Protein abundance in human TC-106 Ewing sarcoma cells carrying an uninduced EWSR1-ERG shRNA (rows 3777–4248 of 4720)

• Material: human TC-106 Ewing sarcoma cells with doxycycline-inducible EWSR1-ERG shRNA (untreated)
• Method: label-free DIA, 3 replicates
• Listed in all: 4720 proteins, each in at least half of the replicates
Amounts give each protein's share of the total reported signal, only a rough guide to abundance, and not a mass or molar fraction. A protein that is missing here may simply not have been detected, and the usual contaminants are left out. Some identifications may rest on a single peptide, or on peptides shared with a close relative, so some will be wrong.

gene	protein	abundance (ppm)
AGPAT5	1-acyl-sn-glycerol-3-phosphate acyltransferase epsilon	8.2
RRP7A	Ribosomal RNA-processing protein 7 homolog A	8.2
SULT2B1	Sulfotransferase 2B1	8.2
ITGA2	Integrin alpha-2	8.2
EMC4	ER membrane protein complex subunit 4	8.2
CCDC51	Mitochondrial potassium channel	8.2
CHID1	Chitinase domain-containing protein 1	8.2
PTDSS1	Phosphatidylserine synthase 1	8.2
CDCA8	Borealin	8.1
SSC5D	Soluble scavenger receptor cysteine-rich domain-containing protein SSC5D	8.1
LEO1	RNA polymerase-associated protein LEO1	8.1
ALG3	Dol-P-Man:Man(5)GlcNAc(2)-PP-Dol alpha-1,3-mannosyltransferase	8.1
GPC6	Glypican-6	8.1
TACC2	Transforming acidic coiled-coil-containing protein 2	8.1
NEU1	Sialidase-1	8.1
SMYD3	Histone-lysine N-methyltransferase SMYD3	8.1
BUB1B	Mitotic checkpoint serine/threonine-protein kinase BUB1 beta	8
SLC30A7	Zinc transporter 7	8
RPP25	Ribonuclease P protein subunit p25	8
MAPKAPK2	MAP kinase-activated protein kinase 2	8
DMAC1	Distal membrane-arm assembly complex protein 1	8
CORO1A	Coronin-1A	8
TIMP1	Metalloproteinase inhibitor 1	8
SH3BP1	SH3 domain-binding protein 1	8
TIMM21	Mitochondrial import inner membrane translocase subunit Tim21	8
CPD	Carboxypeptidase D	8
ZNF292	Zinc finger protein 292	8
VPS52	Vacuolar protein sorting-associated protein 52 homolog	8
FGR	Tyrosine-protein kinase Fgr	8
KCMF1	E3 ubiquitin-protein ligase KCMF1	8
SBF1	Myotubularin-related protein 5	8
SYF2	Pre-mRNA-splicing factor SYF2	8
RPP40	Ribonuclease P protein subunit p40	8
PSME3IP1	PSME3-interacting protein	7.9
ST13	Hsc70-interacting protein	7.9
KLC4	Kinesin light chain 4	7.9
PUM2	Pumilio homolog 2	7.9
DYSF	Dysferlin	7.9
PTGR2	Prostaglandin reductase 2	7.9
GUSB	Beta-glucuronidase	7.9
ALG6	Dolichyl pyrophosphate Man9GlcNAc2 alpha-1,3-glucosyltransferase	7.9
PALS1	Protein PALS1	7.8
PARD6B	Partitioning defective 6 homolog beta	7.8
ANKFY1	Rabankyrin-5	7.8
EEFSEC	Selenocysteine-specific elongation factor	7.8
LAMTOR2	Ragulator complex protein LAMTOR2	7.8
ANKRD60	Ankyrin repeat domain-containing protein 60	7.8
IFIT2	Interferon-induced protein with tetratricopeptide repeats 2	7.8
TIMM22	Mitochondrial import inner membrane translocase subunit Tim22	7.7
PPP1R18	Phostensin	7.7
DAXX	Death domain-associated protein 6	7.7
GNA11	Guanine nucleotide-binding protein subunit alpha-11	7.7
RNMT	mRNA cap guanine-N(7) methyltransferase	7.7
CHCHD2	Coiled-coil-helix-coiled-coil-helix domain-containing protein 2	7.7
TNFRSF10B	Tumor necrosis factor receptor superfamily member 10B	7.7
ATP1B1	Sodium/potassium-transporting ATPase subunit beta-1	7.7
JAGN1	Protein jagunal homolog 1	7.7
THEM6	Protein THEM6	7.7
FAM20A	Pseudokinase FAM20A	7.7
RANBP9	Ran-binding protein 9	7.7
MYADM	Myeloid-associated differentiation marker	7.7
RSRC2	Arginine/serine-rich coiled-coil protein 2	7.7
NDUFS4	NADH dehydrogenase [ubiquinone] iron-sulfur protein 4, mitochondrial	7.7
TRUB1	Pseudouridylate synthase TRUB1	7.7
COX20	Cytochrome c oxidase assembly protein COX20, mitochondrial	7.7
PHOSPHO1	Phosphoethanolamine/phosphocholine phosphatase	7.7
HEATR6	HEAT repeat-containing protein 6	7.6
ZCRB1	Zinc finger CCHC-type and RNA-binding motif-containing protein 1	7.6
YIF1B	Protein YIF1B	7.6
LSR	Lipolysis-stimulated lipoprotein receptor	7.6
ARL15	ADP-ribosylation factor-like protein 15	7.6
PTDSS2	Phosphatidylserine synthase 2	7.6
INTS9	Integrator complex subunit 9	7.6
CCDC136	Coiled-coil domain-containing protein 136	7.6
TOLLIP	Toll-interacting protein	7.6
NEO1	Neogenin	7.6
NFKBIB	NF-kappa-B inhibitor beta	7.6
LIMS1	LIM and senescent cell antigen-like-containing domain protein 1	7.6
TTC4	Tetratricopeptide repeat protein 4	7.5
OS9	Protein OS-9	7.5
AP1S1	AP-1 complex subunit sigma-1A	7.5
MT-ND5	NADH-ubiquinone oxidoreductase chain 5	7.5
MYO1G	Unconventional myosin-Ig	7.5
ARHGEF7	Rho guanine nucleotide exchange factor 7	7.5
GLRX5	Glutaredoxin-related protein 5, mitochondrial	7.5
POLE4	DNA polymerase epsilon subunit 4	7.5
NECTIN2	Nectin-2	7.5
GAS6	Growth arrest-specific protein 6	7.5
MED24	Mediator of RNA polymerase II transcription subunit 24	7.5
TMEM209	Transmembrane protein 209	7.5
CEP43	Centrosomal protein 43	7.4
TNIP2	TNFAIP3-interacting protein 2	7.4
BCL2	Apoptosis regulator Bcl-2	7.4
BAG3	BAG family molecular chaperone regulator 3	7.4
TIMM13	Mitochondrial import inner membrane translocase subunit Tim13	7.4
FTL	Ferritin light chain	7.4
MAPK8IP3	C-Jun-amino-terminal kinase-interacting protein 3	7.4
DCBLD2	Discoidin, CUB and LCCL domain-containing protein 2	7.4
TTC21B	Tetratricopeptide repeat protein 21B	7.3
KLB	Beta-klotho	7.3
PHF12	PHD finger protein 12	7.3
POP7	Ribonuclease P protein subunit p20	7.3
LIMD2	LIM domain-containing protein 2	7.3
TMED1	Transmembrane emp24 domain-containing protein 1	7.3
KGD4	Alpha-ketoglutarate dehydrogenase component 4	7.3
CSNK1D	Casein kinase I isoform delta	7.3
DCUN1D5	DCN1-like protein 5	7.2
ALG2	Alpha-1,3/1,6-mannosyltransferase ALG2	7.2
DDX51	ATP-dependent RNA helicase DDX51	7.2
ALDH5A1	Succinate-semialdehyde dehydrogenase, mitochondrial	7.2
PCBD1	Pterin-4-alpha-carbinolamine dehydratase	7.2
TSPYL5	Testis-specific Y-encoded-like protein 5	7.2
NFRKB	Nuclear factor related to kappa-B-binding protein	7.2
SLC25A22	Mitochondrial glutamate carrier 1	7.2
FYCO1	FYVE and coiled-coil domain-containing protein 1	7.2
DYNLL2	Dynein light chain 2, cytoplasmic	7.2
MPG	DNA-3-methyladenine glycosylase	7.2
GPN3	GPN-loop GTPase 3	7.2
GFM2	Ribosome-releasing factor 2, mitochondrial	7.1
SPAG5	Sperm-associated antigen 5	7.1
MYD88	Myeloid differentiation primary response protein MyD88	7.1
PRSS8	Prostasin	7.1
CISD1	CDGSH iron-sulfur domain-containing protein 1	7.1
ATF7	Cyclic AMP-dependent transcription factor ATF-7	7.1
MRPL27	Large ribosomal subunit protein bL27m	7.1
C8orf82	UPF0598 protein C8orf82	7.1
UNC119B	Protein unc-119 homolog B	7.1
SPOUT1	28S rRNA (uridine-N(3))-methyltransferase	7.1
GGA1	ADP-ribosylation factor-binding protein GGA1	7.1
MID1	E3 ubiquitin-protein ligase Midline-1	7.1
HSBP1	Heat shock factor-binding protein 1	7.1
ZEB2	Zinc finger E-box-binding homeobox 2	7.1
MDP1	Magnesium-dependent phosphatase 1	7
MRPL34	Large ribosomal subunit protein bL34m	7
RSBN1	Lysine-specific demethylase 9	7
SERINC1	Serine incorporator 1	7
MRPS25	Small ribosomal subunit protein mS25	7
ARHGAP25	Rho GTPase-activating protein 25	7
MTERF3	Transcription termination factor 3, mitochondrial	7
CDIPT	CDP-diacylglycerol--inositol 3-phosphatidyltransferase	7
ZCCHC8	Zinc finger CCHC domain-containing protein 8	7
TACC3	Transforming acidic coiled-coil-containing protein 3	7
ERLEC1	Endoplasmic reticulum lectin 1	7
GSTA2	Glutathione S-transferase A2	7
CKMT1A	Creatine kinase U-type, mitochondrial	7
WIZ	Protein Wiz	7
PAM16	Mitochondrial import inner membrane translocase subunit TIM16	7
ABCA2	ATP-binding cassette sub-family A member 2	7
SOX5	Transcription factor SOX-5	6.9
PRRC2B	Protein PRRC2B	6.9
KNTC1	Kinetochore-associated protein 1	6.9
TARBP2	RISC-loading complex subunit TARBP2	6.9
TGOLN2	Trans-Golgi network integral membrane protein 2	6.9
ORMDL1	ORM1-like protein 1	6.9
NFIC	Nuclear factor 1 C-type	6.9
CHMP7	Charged multivesicular body protein 7	6.9
GON4L	GON-4-like protein	6.9
R3HDM1	R3H domain-containing protein 1	6.9
C9orf78	Splicing factor C9orf78	6.8
PLTP	Phospholipid transfer protein	6.8
NOMO2	BOS complex subunit NOMO2	6.8
SVIL	Supervillin	6.8
EPHA4	Ephrin type-A receptor 4	6.8
ATP2C1	Calcium-transporting ATPase type 2C member 1	6.8
ERGIC2	Endoplasmic reticulum-Golgi intermediate compartment protein 2	6.8
MT-ND3	NADH-ubiquinone oxidoreductase chain 3	6.8
ZNRD2	Protein ZNRD2	6.8
PTP4A2	Protein tyrosine phosphatase type IVA 2	6.8
TTYH3	Protein tweety homolog 3	6.7
IFIT5	Interferon-induced protein with tetratricopeptide repeats 5	6.7
GCH1	GTP cyclohydrolase 1	6.7
RGS3	Regulator of G-protein signaling 3	6.7
VKORC1	Vitamin K epoxide reductase complex subunit 1	6.7
AURKB	Aurora kinase B	6.7
SKP2	S-phase kinase-associated protein 2	6.6
HS1BP3	HCLS1-binding protein 3	6.6
PLXNA2	Plexin-A2	6.6
COMMD4	COMM domain-containing protein 4	6.6
MYEF2	Myelin expression factor 2	6.6
ANKRD28	Serine/threonine-protein phosphatase 6 regulatory ankyrin repeat subunit A	6.6
LYST	Lysosomal-trafficking regulator	6.6
MAIP1	m-AAA protease-interacting protein 1, mitochondrial	6.6
TOX4	TOX high mobility group box family member 4	6.5
PTGFRN	Prostaglandin F2 receptor negative regulator	6.5
SDE2	Splicing regulator SDE2	6.5
DNAJC19	Mitochondrial import inner membrane translocase subunit TIM14	6.5
AHCYL2	Adenosylhomocysteinase 3	6.4
RWDD1	RWD domain-containing protein 1	6.4
SLC2A3	Solute carrier family 2, facilitated glucose transporter member 3	6.4
GATD1	Glutamine amidotransferase-like class 1 domain-containing protein 1	6.4
TAP2	Antigen peptide transporter 2	6.4
TRIM3	Tripartite motif-containing protein 3	6.4
PPIF	Peptidyl-prolyl cis-trans isomerase F, mitochondrial	6.4
SERPINB6	Serpin B6	6.4
ACOT1	Acyl-coenzyme A thioesterase 1	6.4
GLT8D1	Glycosyltransferase 8 domain-containing protein 1	6.4
SNRNP27	U4/U6.U5 small nuclear ribonucleoprotein 27 kDa protein	6.3
MALSU1	Mitochondrial assembly of ribosomal large subunit protein 1	6.3
ASL	Argininosuccinate lyase	6.3
TXNRD2	Thioredoxin reductase 2, mitochondrial	6.3
P4HA2	Prolyl 4-hydroxylase subunit alpha-2	6.3
EIF1AX	Eukaryotic translation initiation factor 1A, X-chromosomal	6.3
JAM3	Junctional adhesion molecule C	6.3
SLC7A6	Y+L amino acid transporter 2	6.3
BCL2L13	Bcl-2-like protein 13	6.3
OSTF1	Osteoclast-stimulating factor 1	6.3
S100A4	Protein S100-A4	6.3
NRAS	GTPase NRas	6.3
EFHD2	EF-hand domain-containing protein D2	6.3
MRPL35	Large ribosomal subunit protein bL35m	6.2
PEA15	Astrocytic phosphoprotein PEA-15	6.2
FNBP4	Formin-binding protein 4	6.2
PTGIS	Prostacyclin synthase	6.2
SPR	Sepiapterin reductase	6.2
EXT2	Exostosin-2	6.2
PPP2CB	Serine/threonine-protein phosphatase 2A catalytic subunit beta isoform	6.1
SETD7	Histone-lysine N-methyltransferase SETD7	6.1
CANT1	Soluble calcium-activated nucleotidase 1	6.1
SEPTIN8	Septin-8	6.1
CD101	Immunoglobulin superfamily member 2	6.1
ORC1	Origin recognition complex subunit 1	6.1
RABEPK	Rab9 effector protein with kelch motifs	6.1
POP4	Ribonuclease P protein subunit p29	6.1
CD320	CD320 antigen	6.1
RNF2	E3 ubiquitin-protein ligase RING2	6.1
DDX55	ATP-dependent RNA helicase DDX55	6.1
GPALPP1	GPALPP motifs-containing protein 1	6.1
HS2ST1	Heparan sulfate 2-O-sulfotransferase 1	6.1
INTS8	Integrator complex subunit 8	6
ARF3	ADP-ribosylation factor 3	6
PLXDC2	Plexin domain-containing protein 2	6
EHMT1	Histone-lysine N-methyltransferase EHMT1	6
CACUL1	CDK2-associated and cullin domain-containing protein 1	6
CTCF	Transcriptional repressor CTCF	6
SLC43A2	Large neutral amino acids transporter small subunit 4	6
RIMOC1	RAB7A-interacting MON1-CCZ1 complex subunit 1	6
FOXK2	Forkhead box protein K2	6
TIPIN	TIMELESS-interacting protein	5.9
TPST1	Protein-tyrosine sulfotransferase 1	5.9
MRPL30	Large ribosomal subunit protein uL30m	5.9
TMA7	Translation machinery-associated protein 7	5.9
COG1	Conserved oligomeric Golgi complex subunit 1	5.9
KATNB1	Katanin p80 WD40 repeat-containing subunit B1	5.9
VPS28	Vacuolar protein sorting-associated protein 28 homolog	5.9
PYCR2	Pyrroline-5-carboxylate reductase 2	5.9
ISCA1	Iron-sulfur cluster assembly 1 homolog, mitochondrial	5.9
HAX1	HCLS1-associated protein X-1	5.9
PCYT2	Ethanolamine-phosphate cytidylyltransferase	5.8
HEXIM2	Protein HEXIM2	5.8
FAM114A2	Protein FAM114A2	5.8
ITGB4	Integrin beta-4	5.8
EMC10	ER membrane protein complex subunit 10	5.8
MRPL54	Large ribosomal subunit protein mL54	5.8
RWDD4	RWD domain-containing protein 4	5.8
PIP4P1	Type 1 phosphatidylinositol 4,5-bisphosphate 4-phosphatase	5.8
CD2AP	CD2-associated protein	5.8
SLMAP	Sarcolemmal membrane-associated protein	5.8
HSD3B1	3 beta-hydroxysteroid dehydrogenase/Delta 5-->4-isomerase type 1	5.8
NFYB	Nuclear transcription factor Y subunit beta	5.7
MBNL1	Muscleblind-like protein 1	5.7
TRAPPC2L	Trafficking protein particle complex subunit 2-like protein	5.7
NCOA4	Nuclear receptor coactivator 4	5.7
CHCHD4	Mitochondrial intermembrane space import and assembly protein 40	5.7
MCRS1	Microspherule protein 1	5.7
SARM1	NAD(+) hydrolase SARM1	5.7
HMG20A	High mobility group protein 20A	5.7
SPC25	Kinetochore protein Spc25	5.6
ATG4C	Cysteine protease ATG4C	5.6
CP	Ceruloplasmin	5.6
PHPT1	14 kDa phosphohistidine phosphatase	5.6
TERF2	Telomeric repeat-binding factor 2	5.6
MRPL55	Large ribosomal subunit protein mL55	5.6
PCDHA13	Protocadherin alpha-13	5.6
CST1	Cystatin-SN	5.6
S100A9	Protein S100-A9	5.6
SF3B5	Splicing factor 3B subunit 5	5.6
SERPINF1	Pigment epithelium-derived factor	5.5
SKA3	Spindle and kinetochore-associated protein 3	5.5
RAB3IL1	Guanine nucleotide exchange factor for Rab-3A	5.5
DUSP12	Dual specificity protein phosphatase 12	5.5
NCBP3	Nuclear cap-binding protein subunit 3	5.5
RAB27B	Ras-related protein Rab-27B	5.5
GNAS	Guanine nucleotide-binding protein G(s) subunit alpha isoforms XLas	5.5
SENP3	Sentrin-specific protease 3	5.5
WASHC2C	WASH complex subunit 2C	5.4
LAGE3	EKC/KEOPS complex subunit LAGE3	5.4
TM9SF1	Transmembrane 9 superfamily member 1	5.4
ADPRH	ADP-ribosylhydrolase ARH1	5.4
EIPR1	EARP and GARP complex-interacting protein 1	5.4
LENG8	Leukocyte receptor cluster member 8	5.4
RAI1	Retinoic acid-induced protein 1	5.4
PPP6R2	Serine/threonine-protein phosphatase 6 regulatory subunit 2	5.4
SERAC1	Protein SERAC1	5.4
TRMT61A	tRNA (adenine(58)-N(1))-methyltransferase catalytic subunit TRMT61A	5.4
DVL2	Segment polarity protein dishevelled homolog DVL-2	5.4
BAG4	BAG family molecular chaperone regulator 4	5.4
KAT2B	Histone acetyltransferase KAT2B	5.4
BRAP	BRCA1-associated protein	5.4
MIOS	GATOR2 complex protein MIOS	5.3
SCAF1	Splicing factor, arginine/serine-rich 19	5.3
ARHGEF15	Rho guanine nucleotide exchange factor 15	5.3
UQCC1	Ubiquinol-cytochrome c reductase complex assembly factor 1	5.3
LLPH	Protein LLP homolog	5.3
CPQ	Carboxypeptidase Q	5.3
VPS51	Vacuolar protein sorting-associated protein 51 homolog	5.3
WDR81	WD repeat-containing protein 81	5.3
ASXL2	Putative Polycomb group protein ASXL2	5.3
COL4A5	Collagen alpha-5(IV) chain	5.3
FUNDC2	FUN14 domain-containing protein 2	5.3
STEAP1	STEAP1 protein	5.3
EXOC8	Exocyst complex component 8	5.3
TBK1	Serine/threonine-protein kinase TBK1	5.3
SYT15	Synaptotagmin-15	5.2
CCDC90B	Coiled-coil domain-containing protein 90B, mitochondrial	5.2
PRAMEF12	PRAME family member 12	5.2
METTL14	N(6)-adenosine-methyltransferase non-catalytic subunit METTL14	5.2
HIBADH	3-hydroxyisobutyrate dehydrogenase, mitochondrial	5.2
THY1	Thy-1 membrane glycoprotein	5.2
SCML2	Sex comb on midleg-like protein 2	5.2
BEND3	BEN domain-containing protein 3	5.2
IQCA1L	IQ and AAA domain-containing protein 1-like	5.2
SCUBE3	Signal peptide, CUB and EGF-like domain-containing protein 3	5.2
NDUFS5	NADH dehydrogenase [ubiquinone] iron-sulfur protein 5	5.2
BCKDHB	2-oxoisovalerate dehydrogenase subunit beta, mitochondrial	5.2
MTCL1	Microtubule cross-linking factor 1	5.1
RPL36A	Large ribosomal subunit protein eL42	5.1
CHD1L	Chromodomain-helicase-DNA-binding protein 1-like	5.1
TRMT11	tRNA (guanine(10)-N(2))-methyltransferase TRMT11	5.1
CLN6	Ceroid-lipofuscinosis neuronal protein 6	5.1
EIF1	Eukaryotic translation initiation factor 1	5.1
AGMAT	Guanidino acid hydrolase, mitochondrial	5.1
DCTN5	Dynactin subunit 5	5.1
DPCD	Protein DPCD	5
VIPAS39	Spermatogenesis-defective protein 39 homolog	5
KIRREL1	Kin of IRRE-like protein 1	5
SEPTIN6	Septin-6	5
UNC119	Protein unc-119 homolog A	5
RPS19BP1	Active regulator of SIRT1	5
JPH1	Junctophilin-1	5
RFT1	Man(5)GlcNAc(2)-PP-dolichol translocation protein RFT1	5
RMND1	Required for meiotic nuclear division protein 1 homolog	5
ETFDH	Electron transfer flavoprotein-ubiquinone oxidoreductase, mitochondrial	5
TSSC4	U5 small nuclear ribonucleoprotein TSSC4	4.9
CDC42EP1	Cdc42 effector protein 1	4.9
PRUNE1	Exopolyphosphatase PRUNE1	4.9
PIP4K2A	Phosphatidylinositol 5-phosphate 4-kinase type-2 alpha	4.9
POGLUT1	Protein O-glucosyltransferase 1	4.9
SAMHD1	Deoxynucleoside triphosphate triphosphohydrolase SAMHD1	4.9
MT-ND2	NADH-ubiquinone oxidoreductase chain 2	4.9
TACC1	Transforming acidic coiled-coil-containing protein 1	4.9
ARPIN	Arpin	4.9
CEP97	Centrosomal protein of 97 kDa	4.9
AGAP3	Arf-GAP with GTPase, ANK repeat and PH domain-containing protein 3	4.8
BRD8	Bromodomain-containing protein 8	4.8
TXLNG	Gamma-taxilin	4.8
PKP2	Plakophilin-2	4.8
APIP	Methylthioribulose-1-phosphate dehydratase	4.8
SNAPIN	SNARE-associated protein Snapin	4.8
MANBA	Beta-mannosidase	4.8
EIF4E2	Eukaryotic translation initiation factor 4E type 2	4.8
GLRX	Glutaredoxin-1	4.8
STAG1	Cohesin subunit SA-1	4.8
KNOP1	Lysine-rich nucleolar protein 1	4.8
EPHA2	Ephrin type-A receptor 2	4.8
TTF2	Transcription termination factor 2	4.8
ASB6	Ankyrin repeat and SOCS box protein 6	4.8
ROR2	Tyrosine-protein kinase transmembrane receptor ROR2	4.8
DEGS1	Sphingolipid delta(4)-desaturase DES1	4.8
YIPF3	Protein YIPF3	4.8
SLC25A14	Brain mitochondrial carrier protein 1	4.7
PCF11	Pre-mRNA cleavage complex 2 protein Pcf11	4.7
CCDC12	Coiled-coil domain-containing protein 12	4.7
POTEJ	POTE ankyrin domain family member J	4.7
ZDHHC18	Palmitoyltransferase ZDHHC18	4.7
PTPN9	Tyrosine-protein phosphatase non-receptor type 9	4.7
HDAC6	Protein deacetylase HDAC6	4.7
MMAB	Corrinoid adenosyltransferase MMAB	4.7
SERPINB8	Serpin B8	4.7
NRF1	Nuclear respiratory factor 1	4.7
RANBP10	Ran-binding protein 10	4.6
GSTM4	Glutathione S-transferase Mu 4	4.6
REPS1	RalBP1-associated Eps domain-containing protein 1	4.6
RRP15	RRP15-like protein	4.6
MADD	MAP kinase-activating death domain protein	4.6
DDX31	ATP-dependent DNA helicase DDX31	4.6
PATL1	Protein PAT1 homolog 1	4.6
ALG8	Dolichyl pyrophosphate Glc1Man9GlcNAc2 alpha-1,3-glucosyltransferase	4.6
SDHC	Succinate dehydrogenase cytochrome b560 subunit, mitochondrial	4.6
RABL3	Rab-like protein 3	4.5
LIPA	Lysosomal acid lipase/cholesteryl ester hydrolase	4.5
PJA2	E3 ubiquitin-protein ligase Praja-2	4.5
CAMK1D	Calcium/calmodulin-dependent protein kinase type 1D	4.5
NFS1	Cysteine desulfurase	4.5
KCT2	Keratinocyte-associated transmembrane protein 2	4.5
PITPNM1	Membrane-associated phosphatidylinositol transfer protein 1	4.5
HAGH	Hydroxyacylglutathione hydrolase, mitochondrial	4.5
SLC39A7	Zinc transporter SLC39A7	4.5
ZNF706	Zinc finger protein 706	4.5
ATF2	Cyclic AMP-dependent transcription factor ATF-2	4.5
NEK7	Serine/threonine-protein kinase Nek7	4.5
MSMO1	Methylsterol monooxygenase 1	4.5
TBC1D10B	TBC1 domain family member 10B	4.5
NOMO1	BOS complex subunit NOMO1	4.5
STARD3NL	STARD3 N-terminal-like protein	4.4
DHRS7	Dehydrogenase/reductase SDR family member 7	4.4
WDR73	Integrator complex assembly factor WDR73	4.4
HMGXB3	HMG domain-containing protein 3	4.4
PNMA2	Paraneoplastic antigen Ma2	4.4
LIN28B	Protein lin-28 homolog B	4.4
PAK1IP1	p21-activated protein kinase-interacting protein 1	4.4
KCNU1	Potassium channel subfamily U member 1	4.4
LPCAT2	Lysophosphatidylcholine acyltransferase 2	4.4
CASP1	Caspase-1	4.4
SCARF2	Scavenger receptor class F member 2	4.4
HSP90AA5P	Putative heat shock protein HSP 90-alpha A5	4.4
RMND5A	E3 ubiquitin-protein transferase RMND5A	4.4
PSD4	PH and SEC7 domain-containing protein 4	4.3
AZGP1	Zinc-alpha-2-glycoprotein	4.3
NARS2	Asparaginyl-tRNA synthetase	4.3
RBBP9	Serine hydrolase RBBP9	4.3
MRPL51	Large ribosomal subunit protein mL51	4.3
RBMS1	RNA-binding motif, single-stranded-interacting protein 1	4.3
FGD1	FYVE, RhoGEF and PH domain-containing protein 1	4.2
NAA30	N-alpha-acetyltransferase 30	4.2
MRS2	Magnesium transporter MRS2 homolog, mitochondrial	4.2
CNOT11	CCR4-NOT transcription complex subunit 11	4.2
RNF130	E3 ubiquitin-protein ligase RNF130	4.2
RBFOX2	RNA binding protein fox-1 homolog 2	4.2
TAF7	Transcription initiation factor TFIID subunit 7	4.2
CDKN2AIPNL	CDKN2AIP N-terminal-like protein	4.2
PI4K2A	Phosphatidylinositol 4-kinase type 2-alpha	4.2
NNMT	Nicotinamide N-methyltransferase	4.1
BCKDHA	2-oxoisovalerate dehydrogenase subunit alpha, mitochondrial	4.1
FRMPD3	FERM and PDZ domain-containing protein 3	4.1
MAP3K7	Mitogen-activated protein kinase kinase kinase 7	4.1
MED15	Mediator of RNA polymerase II transcription subunit 15	4.1
NDUFC2	NADH dehydrogenase [ubiquinone] 1 subunit C2	4.1
RETSAT	All-trans-retinol 13,14-reductase	4.1
PPP4R3B	Serine/threonine-protein phosphatase 4 regulatory subunit 3B	4.1
B3GLCT	Beta-1,3-glucosyltransferase	4
TARS2	Threonine--tRNA ligase, mitochondrial	4
SLC2A1	Solute carrier family 2, facilitated glucose transporter member 1	4
WRN	Bifunctional 3'-5' exonuclease/ATP-dependent helicase WRN	4
BET1	BET1 homolog	4
EIF4ENIF1	Eukaryotic translation initiation factor 4E transporter	4
PDP1	[Pyruvate dehydrogenase [acetyl-transferring]]-phosphatase 1, mitochondrial	4
LYRM4	LYR motif-containing protein 4	4
FCSK	L-fucose kinase	4
BLTP2	Bridge-like lipid transfer protein family member 2	4
SLAIN2	SLAIN motif-containing protein 2	3.9
TNXB	Tenascin-X	3.9
MT-ND6	NADH-ubiquinone oxidoreductase chain 6	3.9
FXR2	RNA-binding protein FXR2	3.9
LRCH1	Leucine-rich repeat and calponin homology domain-containing protein 1	3.9
PDE4DIP	Myomegalin	3.9
ACTB	Actin, cytoplasmic 1	3.9
SCO2	Protein SCO2 homolog, mitochondrial	3.9
ZWILCH	Protein zwilch homolog	3.9
GPATCH11	G patch domain-containing protein 11	3.9
SH3BGRL3	SH3 domain-binding glutamic acid-rich-like protein 3	3.9
GTF2A2	Transcription initiation factor IIA subunit 2	3.9
CYP1B1	Cytochrome P450 1B1	3.9
YIPF4	Protein YIPF4	3.8
C19orf53	Leydig cell tumor 10 kDa protein homolog	3.8
IGFBP2	Insulin-like growth factor-binding protein 2	3.8
IFRD2	Interferon-related developmental regulator 2	3.8
THG1L	Probable tRNA(His) guanylyltransferase	3.8
TNIK	TRAF2 and NCK-interacting protein kinase	3.8
FHIP2A	FHF complex subunit HOOK interacting protein 2A	3.8
NSD3	Histone-lysine N-methyltransferase NSD3	3.8
MTX3	Metaxin-3	3.8
MCTP2	Multiple C2 and transmembrane domain-containing protein 2	3.8